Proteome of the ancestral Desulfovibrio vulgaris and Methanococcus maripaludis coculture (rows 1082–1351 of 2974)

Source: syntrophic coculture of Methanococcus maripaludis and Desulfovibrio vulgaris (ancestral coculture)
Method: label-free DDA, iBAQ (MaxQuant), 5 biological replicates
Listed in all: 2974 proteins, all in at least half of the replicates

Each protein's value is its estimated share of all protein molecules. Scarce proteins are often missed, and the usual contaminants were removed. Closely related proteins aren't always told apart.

DVU_1627 (ABC transporter, ATP-binding protein) from Nitratidesulfovibrio vulgaris: 77 ppm; DVU_2141 (Nucleic acid-binding protein, putative) from Nitratidesulfovibrio vulgaris: 77 ppm; DVU_0967 (Amino acid ABC transporter, permease protein, His/Glu/Gln/Arg/opine family) from Nitratidesulfovibrio vulgaris: 77 ppm; MMP1241 (Uncharacterized protein) from Methanococcus maripaludis: 76 ppm; DVU_1688 (1-acyl-sn-glycerol-3-phosphate acyltransferase, putative) from Nitratidesulfovibrio vulgaris: 76 ppm; DVUA0146 (Tir chaperone family protein) from Nitratidesulfovibrio vulgaris: 76 ppm; MMP1549 (AP endonuclease, family 2) from Methanococcus maripaludis: 76 ppm; MMP1212 (Acetyl-CoA C-acetyltransferase) from Methanococcus maripaludis: 76 ppm; DVU_0175 (Molybdopterin molybdenumtransferase) from Nitratidesulfovibrio vulgaris: 76 ppm; fabD (Malonyl CoA-acyl carrier protein transacylase) from Nitratidesulfovibrio vulgaris: 76 ppm; MMP1486 (Putative mechanosensitive ion channel) from Methanococcus maripaludis: 76 ppm; murD (UDP-N-acetylmuramoylalanine--D-glutamate ligase) from Nitratidesulfovibrio vulgaris: 76 ppm; nifA-1 (Nif-specific regulatory protein) from Nitratidesulfovibrio vulgaris: 75 ppm; gltX (Glutamate--tRNA ligase) from Nitratidesulfovibrio vulgaris: 75 ppm; MMP0601 (Probable minor pilin MMP0601) from Methanococcus maripaludis: 75 ppm; mtnA (Methylthioribose-1-phosphate isomerase) from Nitratidesulfovibrio vulgaris: 75 ppm; MMP1679 (UPF0179 protein MMP1679) from Methanococcus maripaludis: 75 ppm; DVU_2585 (Methyl-accepting chemotaxis protein) from Nitratidesulfovibrio vulgaris: 75 ppm.
DVU_3053 (tRNA (adenine(58)-N(1))-methyltransferase TrmI) from Nitratidesulfovibrio vulgaris: 75 ppm; MMP1122 (GTP1/OBG family:ATP/GTP-binding site motif A (P-loop):TGS domain) from Methanococcus maripaludis: 75 ppm; DVU_0907 (Conserved domain protein) from Nitratidesulfovibrio vulgaris: 74 ppm; hypD (Hydrogenase expression/formation protein) from Methanococcus maripaludis: 74 ppm; clpX (ATP-dependent Clp protease ATP-binding subunit ClpX) from Nitratidesulfovibrio vulgaris: 74 ppm; DVU_3358 (ParA family protein) from Nitratidesulfovibrio vulgaris: 74 ppm; pyrD (Dihydroorotate dehydrogenase) from Nitratidesulfovibrio vulgaris: 74 ppm; purQ (Phosphoribosylformylglycinamidine synthase I) from Nitratidesulfovibrio vulgaris: 74 ppm; ftsY (Signal recognition particle receptor FtsY) from Nitratidesulfovibrio vulgaris: 74 ppm; typA (50S ribosomal subunit assembly factor BipA) from Nitratidesulfovibrio vulgaris: 74 ppm; MMP0978 (RNA-binding protein) from Methanococcus maripaludis: 74 ppm; nadA (Quinolinate synthase) from Nitratidesulfovibrio vulgaris: 74 ppm; MMP0816 (Bacterial seryl-tRNA synthetase related) from Methanococcus maripaludis: 74 ppm; DVU_0182 (Radical SAM domain protein) from Nitratidesulfovibrio vulgaris: 73 ppm; pyrK (Dihydroorotate dehydrogenase, electron transfer subunit) from Nitratidesulfovibrio vulgaris: 73 ppm; DVU_1947 (Pyruvate ferredoxin oxidoreductase, gamma subunit, putative) from Nitratidesulfovibrio vulgaris: 73 ppm; MMP0619 (UPF0251 protein MMP0619) from Methanococcus maripaludis: 73 ppm; MMP1137 (Lrp-Like Transcriptional regulatory proteins, AsnC family) from Methanococcus maripaludis: 73 ppm.
hypD (Hydrogenase maturation factor) from Nitratidesulfovibrio vulgaris: 73 ppm; MMP0591 (Conserved hypothetical archaeal protein) from Methanococcus maripaludis: 73 ppm; rpl37e (Large ribosomal subunit protein eL37) from Methanococcus maripaludis: 73 ppm; MMP1113 (Transketoloase, C terminal half) from Methanococcus maripaludis: 73 ppm; DVU_0943 (UPF0324 membrane protein DVU_0943) from Nitratidesulfovibrio vulgaris: 73 ppm; DVU_2330 (Iron-sulfur cluster carrier protein) from Nitratidesulfovibrio vulgaris: 73 ppm; secY (Protein translocase subunit SecY) from Nitratidesulfovibrio vulgaris: 73 ppm; DVU_1222 (Uncharacterized protein) from Nitratidesulfovibrio vulgaris: 73 ppm; DVU_0657 (Heat shock protein, Hsp20 family) from Nitratidesulfovibrio vulgaris: 72 ppm; AAS94488.1 (DNA gyrase, A subunit) from Desulfovibrio vulgaris: 72 ppm; rfcS (Replication factor C small subunit) from Methanococcus maripaludis: 72 ppm; MMP0754 (Shedu protein SduA C-terminal domain-containing protein) from Methanococcus maripaludis: 72 ppm; MMP0596 (RNA 2-O-methyl modification protein (NOP5/NOP56)) from Methanococcus maripaludis: 72 ppm; DVU_2309 (Methyl-accepting chemotaxis protein, putative) from Nitratidesulfovibrio vulgaris: 72 ppm; fmt (Methionyl-tRNA formyltransferase) from Nitratidesulfovibrio vulgaris: 72 ppm; DVU_1827 (Acetylornithine deacetylase/succinyl-diaminopimelate desuccinylase family protein) from Nitratidesulfovibrio vulgaris: 72 ppm; trpB-2 (Tryptophan synthase beta chain) from Nitratidesulfovibrio vulgaris: 72 ppm; DVU_2472 (Glyco_hydro_57 domain-containing protein) from Nitratidesulfovibrio vulgaris: 72 ppm.
cobU (Bifunctional adenosylcobalamin biosynthesis protein) from Nitratidesulfovibrio vulgaris: 72 ppm; DVU_2074 (Chemotaxis protein CheW) from Nitratidesulfovibrio vulgaris: 72 ppm; DVU_0951 (Molybdopterin molybdenumtransferase) from Nitratidesulfovibrio vulgaris: 71 ppm; DVU_0755 (Sensor histidine kinase, putative) from Nitratidesulfovibrio vulgaris: 71 ppm; DVU_2590 (Sensory box protein) from Nitratidesulfovibrio vulgaris: 71 ppm; rpa (Replication protein A) from Methanococcus maripaludis: 71 ppm; hypE (Hydrogenase expression/formation protein HypE) from Nitratidesulfovibrio vulgaris: 70 ppm; MMP0001 (Conserved archaeal protein) from Methanococcus maripaludis: 70 ppm; iseG (Isethionate sulfite-lyase) from Nitratidesulfovibrio vulgaris: 70 ppm; tolB (Tol-Pal system protein TolB) from Nitratidesulfovibrio vulgaris: 70 ppm; DVU_1745 (DNA-binding protein) from Nitratidesulfovibrio vulgaris: 70 ppm; psd (Phosphatidylserine decarboxylase proenzyme) from Nitratidesulfovibrio vulgaris: 70 ppm; DVU_1823 (Glutamate synthase (NADPH)) from Nitratidesulfovibrio vulgaris: 69 ppm; obg (GTPase Obg) from Nitratidesulfovibrio vulgaris: 69 ppm; glmU (Bifunctional protein GlmU) from Nitratidesulfovibrio vulgaris: 69 ppm; csaA (Chaperone CsaA) from Nitratidesulfovibrio vulgaris: 69 ppm; MMP0808 (4Fe-4S ferredoxin-type domain-containing protein) from Methanococcus maripaludis: 69 ppm; DVU_2490 (Histidinol-phosphatase) from Nitratidesulfovibrio vulgaris: 69 ppm.
xseB (Exodeoxyribonuclease 7 small subunit) from Nitratidesulfovibrio vulgaris: 69 ppm; mreB-2 (Cell shape-determining protein MreB) from Nitratidesulfovibrio vulgaris: 69 ppm; DVU_2769 (Nickel transport complex, NikM subunit, transmembrane) from Nitratidesulfovibrio vulgaris: 69 ppm; lysC (Aspartokinase) from Methanococcus maripaludis: 69 ppm; porD (Pyruvate oxidoreductase (Synthase) subunit delta) from Methanococcus maripaludis: 69 ppm; MMP1720 (Conserved hypothetical archaeal protein) from Methanococcus maripaludis: 68 ppm; upp (Uracil phosphoribosyltransferase) from Methanococcus maripaludis: 68 ppm; aksA (2-oxosuberate synthase, first step) from Methanococcus maripaludis: 68 ppm; DVU_2885 (Alcohol dehydrogenase, iron-containing) from Nitratidesulfovibrio vulgaris: 68 ppm; eif2g (Translation initiation factor 2 subunit gamma) from Methanococcus maripaludis: 68 ppm; DVU_3085 (Uncharacterized protein) from Nitratidesulfovibrio vulgaris: 68 ppm; DVU_0143 (YkgJ family cysteine cluster protein) from Nitratidesulfovibrio vulgaris: 68 ppm; DVU_1370 (Uncharacterized protein) from Nitratidesulfovibrio vulgaris: 67 ppm; MMP1442 (ArsR family transcriptional regulator) from Methanococcus maripaludis: 67 ppm; trpA (Tryptophan synthase alpha chain) from Nitratidesulfovibrio vulgaris: 67 ppm; MMP0657 (UPF0237 protein MMP0657) from Methanococcus maripaludis: 67 ppm; nadB (L-aspartate oxidase) from Nitratidesulfovibrio vulgaris: 66 ppm; hslU (ATP-dependent protease ATPase subunit HslU) from Nitratidesulfovibrio vulgaris: 66 ppm.
glyS (Glycine--tRNA ligase) from Methanococcus maripaludis: 66 ppm; MMP1159 (Ferritin) from Methanococcus maripaludis: 66 ppm; DVU_2068 (HD domain protein) from Nitratidesulfovibrio vulgaris: 66 ppm; MMP1328 (Enolase) from Methanococcus maripaludis: 66 ppm; DVU_0306 (Uncharacterized protein) from Nitratidesulfovibrio vulgaris: 66 ppm; DVU_3172 (CheA signal transduction histidine kinase) from Nitratidesulfovibrio vulgaris: 66 ppm; MMP0623 (TIGR00266 family protein) from Methanococcus maripaludis: 66 ppm; hemA (Glutamyl-tRNA reductase) from Nitratidesulfovibrio vulgaris: 66 ppm; hpcE (5-oxopent-3-ene-1,2,5-tricarboxylate decarboxylase) from Methanococcus maripaludis: 66 ppm; DVU_3177 (Uncharacterized protein) from Nitratidesulfovibrio vulgaris: 66 ppm; hisC (Histidinol-phosphate aminotransferase) from Nitratidesulfovibrio vulgaris: 66 ppm; DVU_0091 (HTH OST-type domain-containing protein) from Nitratidesulfovibrio vulgaris: 66 ppm; DVU_2052 (Glycosyl transferase, group 2 family protein) from Nitratidesulfovibrio vulgaris: 66 ppm; proS (Proline--tRNA ligase) from Methanococcus maripaludis: 65 ppm; rpoB2 (DNA-directed RNA polymerase) from Methanococcus maripaludis: 65 ppm; MMP0614 (Related to iron-sulfur flavoprotein of Methanosarcina thermophila) from Methanococcus maripaludis: 65 ppm; glyQ (Glycine--tRNA ligase alpha subunit) from Nitratidesulfovibrio vulgaris: 65 ppm; aIF2 (Translation initiation factor aIF-2, subunit alpha) from Methanococcus maripaludis: 65 ppm.
purQ (Phosphoribosylformylglycinamidine synthase subunit PurQ) from Methanococcus maripaludis: 65 ppm; MMP0559 (DJ-1_PfpI domain-containing protein) from Methanococcus maripaludis: 64 ppm; cofE (Coenzyme F420:L-glutamate ligase) from Methanococcus maripaludis: 64 ppm; lolD (Lipoprotein-releasing system ATP-binding protein LolD) from Nitratidesulfovibrio vulgaris: 64 ppm; porB (Pyruvate oxidoreductase (Synthase) subunit beta) from Methanococcus maripaludis: 64 ppm; ptB (Phosphotransbutyrylase) from Nitratidesulfovibrio vulgaris: 64 ppm; rpl44e (50S ribosomal protein L44e) from Methanococcus maripaludis: 64 ppm; DVU_0453 (DNA helicase) from Nitratidesulfovibrio vulgaris: 64 ppm; hemL (Glutamate-1-semialdehyde 2,1-aminomutase) from Methanococcus maripaludis: 64 ppm; ispB (Octaprenyl-diphosphate synthase) from Nitratidesulfovibrio vulgaris: 64 ppm; DVU_1174 (Uncharacterized protein) from Nitratidesulfovibrio vulgaris: 64 ppm; ltaE (Threonine aldolase, low-specificity) from Nitratidesulfovibrio vulgaris: 64 ppm; argS (Arginine--tRNA ligase) from Methanococcus maripaludis: 64 ppm; DVU_1964 (Transcriptional regulator, rrf2 protein, putative) from Nitratidesulfovibrio vulgaris: 64 ppm; gltA (Glutamate synthase, small subunit) from Nitratidesulfovibrio vulgaris: 63 ppm; MMP1167 (Flavoprotein related protein) from Methanococcus maripaludis: 63 ppm; DVU_1265 (DUF4124 domain-containing protein) from Nitratidesulfovibrio vulgaris: 63 ppm; DVU_2495 (Thioesterase family protein) from Nitratidesulfovibrio vulgaris: 63 ppm.
rsmH (Ribosomal RNA small subunit methyltransferase H) from Nitratidesulfovibrio vulgaris: 63 ppm; eno (Enolase) from Methanococcus maripaludis: 63 ppm; DVU_0094 (Methyl-accepting chemotaxis protein) from Nitratidesulfovibrio vulgaris: 63 ppm; ppaC (Inorganic pyrophosphatase, manganese-dependent) from Methanococcus maripaludis: 63 ppm; MMP0524 (Possible (U93872) ORF 73, contains large complex repeat CR 73) from Methanococcus maripaludis: 63 ppm; DVU_0495 (Uncharacterized protein) from Nitratidesulfovibrio vulgaris: 62 ppm; DVU_0224 (HicB-like domain-containing protein) from Nitratidesulfovibrio vulgaris: 62 ppm; DVU_1063 (Transcriptional regulatory protein) from Nitratidesulfovibrio vulgaris: 62 ppm; alr (Alanine racemase) from Methanococcus maripaludis: 62 ppm; DVU_2836 (HTH cro/C1-type domain-containing protein) from Nitratidesulfovibrio vulgaris: 62 ppm; DVU_2203 (Endoribonuclease, L-PSP family) from Nitratidesulfovibrio vulgaris: 62 ppm; DVU_2764 (Nitroreductase family protein) from Nitratidesulfovibrio vulgaris: 62 ppm; pyrH (Uridylate kinase) from Methanococcus maripaludis: 62 ppm; gatA (Glutamyl-tRNA(Gln) amidotransferase subunit A) from Methanococcus maripaludis: 62 ppm; DVU_1541 (Uncharacterized protein) from Nitratidesulfovibrio vulgaris: 62 ppm; DVU_3023 (Sigma-54 dependent DNA-binding response regulator) from Nitratidesulfovibrio vulgaris: 62 ppm; pyrC (Dihydroorotase) from Nitratidesulfovibrio vulgaris: 61 ppm; gatA (Glutamyl-tRNA(Gln) amidotransferase subunit A) from Nitratidesulfovibrio vulgaris: 61 ppm.
MMP1260 (Conserved hypothetical Archael protein) from Methanococcus maripaludis: 61 ppm; DVU_1018 (Membrane fusion protein (MFP) family protein) from Nitratidesulfovibrio vulgaris: 61 ppm; MMP1030 (Conserved hypothetical archaeal protein) from Methanococcus maripaludis: 61 ppm; DVU_3273 (Uncharacterized protein) from Nitratidesulfovibrio vulgaris: 61 ppm; mcrC (Methyl-coenzyme M reductase operon protein C) from Methanococcus maripaludis: 61 ppm; DVU_0136 (Thiamine biosynthesis protein ThiS) from Nitratidesulfovibrio vulgaris: 60 ppm; MMP0276 (Uncharacterized protein) from Methanococcus maripaludis: 60 ppm; DVU_1919 (Hydrogenase expression/formation protein, putative) from Nitratidesulfovibrio vulgaris: 60 ppm; MMP0451 (Nitro_FeMo-Co domain-containing protein) from Methanococcus maripaludis: 60 ppm; MMP1611 (Proteasome assembly chaperone family protein) from Methanococcus maripaludis: 60 ppm; rpo11 (DNA-directed RNA polymerase subunit Rpo11) from Methanococcus maripaludis: 60 ppm; paaK-1 (Phenylacetate-coenzyme A ligase) from Nitratidesulfovibrio vulgaris: 60 ppm; DVU_3308 (UPF0173 metal-dependent hydrolase DVU_3308) from Nitratidesulfovibrio vulgaris: 60 ppm; dapF (Diaminopimelate epimerase) from Methanococcus maripaludis: 60 ppm; DVU_0767 (Aminotransferase, class V) from Nitratidesulfovibrio vulgaris: 60 ppm; phoU (Phosphate-specific transport system accessory protein PhoU) from Nitratidesulfovibrio vulgaris: 60 ppm; DVU_0047 (Flagellar protein FliL) from Nitratidesulfovibrio vulgaris: 60 ppm; ffh (Signal recognition particle protein) from Nitratidesulfovibrio vulgaris: 60 ppm.
hisD (Histidinol dehydrogenase) from Methanococcus maripaludis: 60 ppm; DVUA0110 (Type III secretion system target, YopB family) from Nitratidesulfovibrio vulgaris: 60 ppm; nadX (L-aspartate dehydrogenase) from Methanococcus maripaludis: 60 ppm; sepS (O-phosphoserine--tRNA(Cys) ligase) from Methanococcus maripaludis: 60 ppm; DVU_2770 (Response regulator) from Nitratidesulfovibrio vulgaris: 59 ppm; MMP0300 (Exosome subunit) from Methanococcus maripaludis: 59 ppm; DVU_1186 (MazG family protein) from Nitratidesulfovibrio vulgaris: 59 ppm; DVU_2497 (Lipoprotein, putative) from Nitratidesulfovibrio vulgaris: 59 ppm; DVU_0633 (Penicillin-binding protein 1A) from Nitratidesulfovibrio vulgaris: 59 ppm; DVU_0551 (High-affinity branched-chain amino acid ABC transporter ATP-binding protein) from Nitratidesulfovibrio vulgaris: 59 ppm; rpo5 (DNA-directed RNA polymerase subunit Rpo5) from Methanococcus maripaludis: 58 ppm; frdB (Fumarate reductase, iron-sulfur protein) from Nitratidesulfovibrio vulgaris: 58 ppm; DVU_0302 (Chemotaxis protein CheX, putative) from Nitratidesulfovibrio vulgaris: 58 ppm; DVU_1652 (HIT family protein) from Nitratidesulfovibrio vulgaris: 58 ppm; mqnB (Futalosine hydrolase) from Nitratidesulfovibrio vulgaris: 58 ppm; DVU_2669 (Conserved domain protein) from Nitratidesulfovibrio vulgaris: 58 ppm; DVU_0884 (Ferredoxin-thioredoxin reductase subunit B) from Nitratidesulfovibrio vulgaris: 58 ppm; DVU_1412 (D-isomer specific 2-hydroxyacid dehydrogenase family protein) from Nitratidesulfovibrio vulgaris: 58 ppm.
lptD (LPS-assembly protein LptD) from Nitratidesulfovibrio vulgaris: 57 ppm; DVU_2455 (UDP-glucuronate decarboxylase) from Nitratidesulfovibrio vulgaris: 57 ppm; MMP1071 (UPF0201 protein MMP1071) from Methanococcus maripaludis: 57 ppm; DVU_1939 (Anaerobic glycerol-3-phosphate dehydrogenase, B subunit, putative) from Nitratidesulfovibrio vulgaris: 57 ppm; MMP1427 (UPF0210 protein MMP1427) from Methanococcus maripaludis: 57 ppm; DVU_1427 (Response regulator) from Nitratidesulfovibrio vulgaris: 57 ppm; MMP0049 (Carbonic anhydrase (Gamma family Zn(II)-dependent enzymes)) from Methanococcus maripaludis: 57 ppm; DVU_2317 (Methyl-accepting chemotaxis protein, putative) from Nitratidesulfovibrio vulgaris: 57 ppm; mptA (GTP cyclohydrolase MptA) from Methanococcus maripaludis: 57 ppm; DVU_2970 (Acetyltransferase, GNAT family) from Nitratidesulfovibrio vulgaris: 57 ppm; DVU_1242 (VacJ lipoprotein, putative) from Nitratidesulfovibrio vulgaris: 57 ppm; fadD (Long-chain-fatty-acid--CoA ligase) from Nitratidesulfovibrio vulgaris: 57 ppm; dapF (Diaminopimelate epimerase) from Nitratidesulfovibrio vulgaris: 57 ppm; hisA (1-(5-phosphoribosyl)-5-[(5-phosphoribosylamino)methylideneamino] imidazole-4-carboxamide isomerase) from Nitratidesulfovibrio vulgaris: 57 ppm; idsA (Bifunctional short chain isoprenyl diphosphate synthase) from Methanococcus maripaludis: 57 ppm; DVU_1617 (Nitroreductase family protein) from Nitratidesulfovibrio vulgaris: 57 ppm; MMP0624 (Putative_PNPOx domain-containing protein) from Methanococcus maripaludis: 57 ppm; MMP0327 (AMP phosphorylase) from Methanococcus maripaludis: 56 ppm.
MMP0604 (Non-specific serine/threonine protein kinase) from Methanococcus maripaludis: 56 ppm; DVU_0105 (Glutamine ABC transporter, ATP-binding protein) from Nitratidesulfovibrio vulgaris: 56 ppm; MMP0500 (Iron-sulfur flavoprotein-related) from Methanococcus maripaludis: 56 ppm; MMP1162 (Flavodoxin:Beta-lactamase-like) from Methanococcus maripaludis: 56 ppm; MMP0010 (Conserved hypothetical Archael protein) from Methanococcus maripaludis: 56 ppm; DVU_1463 (Precorrin-2 dehydrogenase) from Nitratidesulfovibrio vulgaris: 56 ppm; DVU_1214 (Dolichyl-phosphate-mannose-protein mannosyltransferase family protein) from Nitratidesulfovibrio vulgaris: 56 ppm; rho (Transcription termination factor Rho) from Nitratidesulfovibrio vulgaris: 56 ppm; DVU_0037 (Uncharacterized protein) from Nitratidesulfovibrio vulgaris: 56 ppm; MMP1029 (Uncharacterized protein) from Methanococcus maripaludis: 55 ppm; rpoN (RNA polymerase sigma-54 factor) from Nitratidesulfovibrio vulgaris: 55 ppm; DVU_1821 (GXGXG domain-containing protein) from Nitratidesulfovibrio vulgaris: 55 ppm; DVU_1768 (GTP-binding protein) from Nitratidesulfovibrio vulgaris: 55 ppm; trxB (Thioredoxin reductase) from Methanococcus maripaludis: 55 ppm; nop10 (Ribosome biogenesis protein Nop10) from Methanococcus maripaludis: 54 ppm; DVU_0946 (Sigma-54 dependent transcriptional regulator/response regulator) from Nitratidesulfovibrio vulgaris: 54 ppm; cheY (Chemotaxis protein CheY) from Methanococcus maripaludis: 54 ppm; trkA (Trk system potassium uptake protein A) from Methanococcus maripaludis: 54 ppm.
MMP0432 (Uncharacterized protein) from Methanococcus maripaludis: 54 ppm; DVU_1893 (Endopeptidase La) from Nitratidesulfovibrio vulgaris: 54 ppm; DVU_1990 (Lipoprotein) from Nitratidesulfovibrio vulgaris: 54 ppm; MMP0020 (Putative nickel-responsive regulator) from Methanococcus maripaludis: 54 ppm; hslV (ATP-dependent protease subunit HslV) from Nitratidesulfovibrio vulgaris: 54 ppm; thrC (Threonine synthase) from Nitratidesulfovibrio vulgaris: 54 ppm; MMP0262 (Uncharacterized protein) from Methanococcus maripaludis: 54 ppm; MMP0934 (Conserved hypothetical archaeal protein) from Methanococcus maripaludis: 54 ppm; DVU_1547 (Sensory box protein) from Nitratidesulfovibrio vulgaris: 53 ppm; gmk (Guanylate kinase) from Nitratidesulfovibrio vulgaris: 53 ppm; secY (Protein translocase subunit SecY) from Methanococcus maripaludis: 53 ppm; DVU_2357 (HD domain protein) from Nitratidesulfovibrio vulgaris: 53 ppm; DVU_0686 (Iron-sulfur cluster-binding protein) from Nitratidesulfovibrio vulgaris: 53 ppm; MMP1499 (Conserved hypothetical archaeal protein) from Methanococcus maripaludis: 53 ppm; Q72D47 (phosphate regulon transcriptional regulator PhoB) from Nitratidesulfovibrio vulgaris: 53 ppm; prfA (Peptide chain release factor 1) from Nitratidesulfovibrio vulgaris: 53 ppm; DVU_2987 (Phage shock protein B) from Nitratidesulfovibrio vulgaris: 53 ppm; ribC (Riboflavin synthase) from Methanococcus maripaludis: 53 ppm.
MMP0575 (Asp-tRNAAsn/Glu-tRNAGln amidotransferase subunit C) from Methanococcus maripaludis: 52 ppm; DVU_2475 (Oxidoreductase, NAD-binding, putative) from Nitratidesulfovibrio vulgaris: 52 ppm; mqnC (Cyclic dehypoxanthine futalosine synthase) from Nitratidesulfovibrio vulgaris: 52 ppm; MMP0945 (Glyceraldehyde-3-phosphate ferredoxin oxidoreductase) from Methanococcus maripaludis: 52 ppm; DVU_0610 (MlaD domain-containing protein) from Nitratidesulfovibrio vulgaris: 52 ppm; DVU_0886 (Thioesterase family protein) from Nitratidesulfovibrio vulgaris: 52 ppm; DVU_0725 (Thioredox_DsbH domain-containing protein) from Nitratidesulfovibrio vulgaris: 52 ppm; DVU_2579 (TPR domain protein) from Nitratidesulfovibrio vulgaris: 52 ppm; gatE (Glutamyl-tRNA(Gln) amidotransferase subunit E) from Methanococcus maripaludis: 51 ppm; alr (Alanine racemase) from Nitratidesulfovibrio vulgaris: 51 ppm; metG (Methionine--tRNA ligase) from Methanococcus maripaludis: 51 ppm; tatA (Sec-independent protein translocase protein TatA) from Nitratidesulfovibrio vulgaris: 51 ppm; DVU_0428 (ABM domain-containing protein) from Nitratidesulfovibrio vulgaris: 51 ppm; lpdA (2-oxoglutarate dehydrogenase, E3 component, lipoamide dehydrogenase) from Nitratidesulfovibrio vulgaris: 51 ppm; DVU_1869 (Methyl-accepting chemotaxis protein) from Nitratidesulfovibrio vulgaris: 51 ppm; hemC (Porphobilinogen deaminase) from Nitratidesulfovibrio vulgaris: 51 ppm; DVUA0002 (ParA family protein) from Nitratidesulfovibrio vulgaris: 51 ppm; DVU_1223 (YcaO domain-containing protein) from Nitratidesulfovibrio vulgaris: 51 ppm.
DVU_2569 (Peptidyl-prolyl cis-trans isomerase) from Nitratidesulfovibrio vulgaris: 51 ppm; fumC (Fumarate hydratase class II) from Nitratidesulfovibrio vulgaris: 51 ppm; DVU_0949 (Conserved domain protein) from Nitratidesulfovibrio vulgaris: 51 ppm; DVU_1632 (PTS system, IIA component) from Nitratidesulfovibrio vulgaris: 51 ppm; potA (Spermidine/putrescine import ATP-binding protein PotA) from Nitratidesulfovibrio vulgaris: 51 ppm; DVU_2299 (Glycine/betaine/L-proline ABC transporter, ATP binding protein) from Nitratidesulfovibrio vulgaris: 51 ppm; DVU_1475 (Phosphate-specific transport system accessory protein PhoU) from Nitratidesulfovibrio vulgaris: 51 ppm; DVU_2240 (Hydantoinase/oxoprolinase family protein) from Nitratidesulfovibrio vulgaris: 51 ppm; DVU_0899 (Putative regulatory protein DVU_0899) from Nitratidesulfovibrio vulgaris: 51 ppm; DVU_0076 (Glycosyl transferase, group 2 family protein) from Nitratidesulfovibrio vulgaris: 51 ppm; DVU_3112 (TPR domain protein) from Nitratidesulfovibrio vulgaris: 50 ppm; DVU_2026 (Cytoplasmic protein) from Nitratidesulfovibrio vulgaris: 50 ppm; plsX (Phosphate acyltransferase) from Nitratidesulfovibrio vulgaris: 50 ppm; DVU_2905 (Alcohol dehydrogenase, iron-containing) from Nitratidesulfovibrio vulgaris: 50 ppm; MMP0052 (CBS domain-containing protein) from Methanococcus maripaludis: 50 ppm; DVU_1584 (RNA polymerase sigma factor) from Nitratidesulfovibrio vulgaris: 50 ppm; pfdA (Prefoldin subunit alpha) from Methanococcus maripaludis: 50 ppm; MMP1230 (DNA polymerase, beta-like region) from Methanococcus maripaludis: 50 ppm.